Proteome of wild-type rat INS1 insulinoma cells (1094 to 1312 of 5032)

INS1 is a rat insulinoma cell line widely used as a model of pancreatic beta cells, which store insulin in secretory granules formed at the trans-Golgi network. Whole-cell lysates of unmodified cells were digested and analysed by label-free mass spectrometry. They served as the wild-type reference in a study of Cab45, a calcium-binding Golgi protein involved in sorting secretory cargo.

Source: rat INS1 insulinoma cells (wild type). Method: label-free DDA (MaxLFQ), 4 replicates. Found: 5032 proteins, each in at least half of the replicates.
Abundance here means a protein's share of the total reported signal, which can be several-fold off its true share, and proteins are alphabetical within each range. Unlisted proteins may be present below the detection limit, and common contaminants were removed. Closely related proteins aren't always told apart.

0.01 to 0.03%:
APOBEC1 complementation factor (A1cf); Alanyl-tRNA editing protein Aarsd1 (Aarsd1); ATP-binding cassette sub-family F member 2 (Abcf2); Complex I assembly factor ACAD9, mitochondrial (Acad9); Short-chain specific acyl-CoA dehydrogenase, mitochondrial (Acads); Activity-dependent neuroprotector homeobox protein (Adnp); Arf-GAP domain and FG repeat-containing protein 1 (Agfg1); AT hook containing transcription factor 1 (Ahctf1); Activator of 90 kDa heat shock protein ATPase homolog 1 (Ahsa1).
AH receptor-interacting protein (Aip); Aldehyde dehydrogenase family 16 member A1 (Aldh16a1); Aldehyde dehydrogenase family 3 member A2 (Aldh3a2); Succinate-semialdehyde dehydrogenase, mitochondrial (Aldh5a1); Rabankyrin-5 (Ankfy1); AP-1 complex subunit mu-1 (Ap1m1); ADP-ribosylation factor GTPase-activating protein 2 (Arfgap2); ADP-ribosylation factor GTPase-activating protein 3 (Arfgap3); Brefeldin A-inhibited guanine nucleotide-exchange protein 2 (Arfgef2).
Arfaptin-1 (Arfip1); Actin-related protein 2/3 complex subunit 1B (Arpc1b); ATP synthase F(0) complex subunit f, mitochondrial (Atp5mf); V-type proton ATPase 16 kDa proteolipid subunit c (Atp6v0c); Ataxin-10 (Atxn10); BUB3 mitotic checkpoint protein (Bub3); Small acidic protein (C1h11orf58); Complement component 1 Q subcomponent-binding protein, mitochondrial (C1qbp); Calmodulin regulated spectrin-associated protein family, member 3 (Camsap3).
Calpastatin (Cast); Carbonyl reductase [NADPH] 3 (Cbr3); Cell cycle and apoptosis regulator 2 (Ccar2); Coiled-coil domain containing 124 (Ccdc124); Serine/threonine-protein kinase MRCK beta (Cdc42bpb); Cadherin-1 (Cdh1); Centrosomal protein of 170 kDa (Cep170); Craniofacial development protein 1 (Cfdp1); Calcium homeostasis endoplasmic reticulum protein (Cherp).
Cysteine and histidine-rich domain-containing protein 1 (Chordc1); Anamorsin (Ciapin1); Protein capicua homolog (Cic); Cytoplasmic linker associated protein 1 (Clasp1); CAP-GLY domain containing linker protein 1 (Clip1); Clustered mitochondria protein homolog (Cluh); Protein CMSS1 (Cmss1); CCR4-NOT transcription complex, subunit 1 (Cnot1); COP9 signalosome complex subunit 2 (Cops2).
COP9 signalosome complex subunit 4 (Cops4); Cytochrome c oxidase subunit 5A, mitochondrial (Cox5a); Carboxypeptidase D (Cpd); Oxygen-dependent coproporphyrinogen-III oxidase, mitochondrial (Cpox); Cysteine and glycine-rich protein 1 (Csrp1); Cytochrome c, somatic (Cycs); DAZ-associated protein 1 (Dazap1); ATP-dependent RNA helicase DDX39A (Ddx39a); Dihydrolipoyl dehydrogenase, mitochondrial (Dld).
Disks large homolog 1 (Dlg1); DnaJ homolog subfamily C member 7 (Dnajc7); Aspartyl aminopeptidase (Dnpep); Cytoplasmic dynein 1 light intermediate chain 1 (Dync1li1); EBNA1 binding protein 2 (Ebna1bp2); Endothelin-converting enzyme 1 (Ece1); Enoyl-CoA delta isomerase 1, mitochondrial (Eci1); Translation initiation factor eIF2B subunit beta (Eif2b2); Eif2s2.
Eukaryotic translation initiation factor 3 subunit E (Eif3e); Eukaryotic translation initiation factor 3 subunit L (Eif3l); Eukaryotic translation initiation factor 5 (Eif5); Elongin-B (Elob); Erythrocyte membrane protein band 4.1-like 3 (Epb41l3); ERO1-like protein alpha (Ero1a); RNA-binding protein EWS (Ewsr1); FERM, ARHGEF and pleckstrin domain-containing protein 1 (Farp1); protein-ribulosamine 3-kinase (Fn3krp).
Ferritin light chain 1 (Ftl1/Ripor2); pre-rRNA 2'-O-ribose RNA methyltransferase FTSJ3 (Ftsj3); Tissue alpha-L-fucosidase (Fuca1); G6pc; Glucose-6-phosphate 1-dehydrogenase (G6pdx); Neuromodulin (Gap43); Lactoylglutathione lyase (Glo1); Guanine nucleotide-binding protein G(q) subunit alpha (Gnaq); Guanine nucleotide-binding protein G(I)/G(S)/G(T) subunit beta-1 (Gnb1).
Guanine nucleotide-binding protein-like 3 (Gnl3); Golgin subfamily A member 2 (Golga2); G protein-coupled receptor kinase 6 (Grk6); General transcription factor IIF subunit 2 (Gtf2f2); DNA helicase B (Helb); High mobility group protein HMG-I/HMG-Y (Hmga1); Heterogeneous nuclear ribonucleoprotein H3 (Hnrnph3); 3-hydroxyacyl-CoA dehydrogenase type-2 (Hsd17b10); Isocitrate dehydrogenase [NAD] subunit gamma 1, mitochondrial (Idh3g).
Interleukin enhancer-binding factor 2 (Ilf2); Integrin beta-1 (Itgb1); Kinesin-like protein (Kif11); Kinesin-like protein KIF2A (Kif2a); Kinesin light chain 1 (Klc1); DNA ligase 1 (Lig1); Lon protease homolog 2, peroxisomal (Lonp2); Lipopolysaccharide-responsive and beige-like anchor protein (Lrba); Leucine rich repeat containing 40 (Lrrc40).
Leukotriene A-4 hydrolase (Lta4h); Luc7l; Luc7-like protein (Luc7l3); Mitogen-activated protein kinase 14 (Mapk14); Microtubule-associated protein RP/EB family member 2 (Mapre2); Microfibrillar-associated protein 1A (Mfap1a); Mitofusin-2 (Mfn2); MIA SH3 domain ER export factor 3 (Mia3); Carbohydrate-responsive element-binding protein (Mlxipl).
Methylmalonyl-CoA mutase, mitochondrial (Mmut); Mortality factor 4-like protein 2 (Morf4l2); 3-mercaptopyruvate sulfurtransferase (Mpst); Mitochondrial ribosomal protein L15 (Mrpl15); DNA mismatch repair protein Msh2 (Msh2); DNA mismatch repair protein (Msh6); Metastasis-associated gene family, member 2 (Mta2); Exosome RNA helicase MTR4 (Mtrex); Unconventional myosin-VI (Myo6).
N-alpha-acetyltransferase 50 (Naa50); BOS complex subunit NCLN (Ncln); Nuclear receptor coactivator 5 (Ncoa5); NADH dehydrogenase [ubiquinone] iron-sulfur protein 3, mitochondrial (Ndufs3); Ndufs7; Omega-amidase NIT2 (Nit2); Nucleoplasmin-3 (Npm3); Cleavage and polyadenylation specificity factor subunit 5 (Nudt21); Nuclear pore complex protein Nup98-Nup96 (Nup98).
Opioid growth factor receptor (Ogfr); UDP-N-acetylglucosamine--peptide N-acetylglucosaminyltransferase 110 kDa subunit (Ogt); Protein kinase C and casein kinase substrate in neurons 2 protein (Pacsin2); Platelet-activating factor acetylhydrolase IB subunit alpha (Pafah1b1); Prenylcysteine oxidase 1 (Pcyox1); Pdk3; 6-phosphogluconolactonase (Pgls); PHD finger protein 14 (Phf14); Phpt1.
Phosphomannomutase (Pmm2); Serine/threonine-protein phosphatase 2A 56 kDa regulatory subunit (Ppp2r5d); Serine/threonine-protein phosphatase 5 (Ppp5c); Thioredoxin-dependent peroxide reductase, mitochondrial (Prdx3); Phosphatidylinositol-3,4,5-trisphosphate-dependent Rac exchange factor 1 (Prex1); cAMP-dependent protein kinase catalytic subunit beta (Prkacb); U4/U6 small nuclear ribonucleoprotein Prp4 (Prpf4); Phosphoribosyl pyrophosphate synthase-associated protein 1 (Prpsap1); Proteasome subunit alpha type-6 (Psma6).
Proteasome subunit beta type-7 (Psmb7); Paraspeckle component 1 (Pspc1); Poly(U)-binding-splicing factor PUF60 (Puf60); Transcriptional regulator protein Pur-beta (Purb); Glutamine--tRNA ligase (Qars1); Dihydropteridine reductase (Qdpr); Rab GTPase-binding effector protein 1 (Rabep1); Rac GTPase-activating protein 1 (Racgap1); Ras-related protein Ral-B (Ralb).
RNA-binding protein 10 (Rbm10); RNA-binding protein 12 (Rbm12); Splicing factor 45 (Rbm17); RNA-binding protein 26 (Rbm26); Receptor expression-enhancing protein 5 (Reep5); E3 ubiquitin-protein ligase BRE1B (Rnf40); Small ribosomal subunit protein eS28 (Rps28); Small ribosomal subunit protein uS14 (Rps29); Ribosome biogenesis regulatory protein homolog (Rrs1).
Phosphatidylinositol-3-phosphatase SAC1 (Sacm1l); U4/U6.U5 tri-snRNP-associated protein 1 (Sart1); Lysosome membrane protein 2 (Scarb2); Saccharopine dehydrogenase-like oxidoreductase (Sccpdh); Sec1 family domain-containing protein 1 (Scfd1); Protein scribble homolog (Scrib); Selenide, water dikinase 1 (Sephs1); Septin-2 (Septin2); Swi5-dependent recombination DNA repair protein 1 homolog (Sfr1).
Small glutamine-rich tetratricopeptide repeat-containing protein beta (Sgtb); Mitochondrial adenyl nucleotide antiporter SLC25A24 (Slc25a24); Solute carrier family 2, facilitated glucose transporter member 2 (Slc2a2); SWI/SNF-related matrix-associated actin-dependent regulator of chromatin subfamily A member 4 (Smarca4); SWI/SNF-related matrix-associated actin-dependent regulator of chromatin subfamily E member 1 (Smarce1); Sphingomyelin phosphodiesterase 3 (Smpd3); U1 small nuclear ribonucleoprotein A (Snrpa); Sorting nexin-27 (Snx27); Sorting nexin (Snx6).
Sterol O-acyltransferase 1 (Soat1); Sulfide:quinone oxidoreductase, mitochondrial (Sqor); Sequestosome-1 (Sqstm1); Signal recognition particle subunit SRP68 (Srp68); Signal recognition particle receptor subunit beta (Srprb); Translocon-associated protein subunit delta (Ssr4); Signal transducer and activator of transcription 3 (Stat3); Double-stranded RNA-binding protein Staufen homolog 1 (Stau1); Double-stranded RNA-binding protein Staufen homolog 2 (Stau2).
Syntaxin-8 (Stx8); Succinyl-CoA ligase subunit beta (Sucla2); Synaptophysin (Syp); TATA-box binding protein associated factor 15 (Taf15); TBC1 domain family, member 15 (Tbc1d15); Tbl2; Nucleolysin TIAR (Tial1); Tight junction protein 2 (Tjp2); Voltage-gated monoatomic cation channel TMEM109 (Tmem109).
TPX2, microtubule nucleation factor (Tpx2); Translin (Tsn); Tubulin tyrosine ligase like 12 (Ttll12); Tubulin alpha-1C chain (Tuba1c); Tubulin alpha-4A chain (Tuba4a); SUMO-conjugating enzyme UBC9 (Ube2i); Ubiquitin-conjugating enzyme E2K (Ube2k); Ubiquitin conjugating enzyme E2 V1 (Ube2v1); Ubiquitin carboxyl-terminal hydrolase (Uchl5).
Ubiquitin recognition factor in ER-associated degradation protein 1 (Ufd1); UDP-glucose 6-dehydrogenase (Ugdh); Ubiquitin carboxyl-terminal hydrolase (Usp9x); Vasodilator-stimulated phosphoprotein (Vasp); Neurosecretory protein VGF (Vgf); vesicle-fusing ATPase (Vps4b); WW domain-binding protein 11 (Wbp11); X-ray repair cross-complementing protein 6 (Xrcc6); 5'-3' exoribonuclease 1 (Xrn1).
ATP-dependent zinc metalloprotease YME1L1 (Yme1l1); Uncharacterized protein (Zc3h11a); CAAX prenyl protease (Zmpste24).